# APZ42_018391 (Papilin) in Daphnia magna [A0A164Z624]

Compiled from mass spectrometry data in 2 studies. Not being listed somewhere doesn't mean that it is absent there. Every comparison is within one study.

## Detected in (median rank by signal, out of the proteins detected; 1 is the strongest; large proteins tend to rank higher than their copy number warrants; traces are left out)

  whole body: #710 of 4400 (1 study)
  gut: #1400 of 5000 (1 study)
  whole organism: #1500 of 2300 (1 study)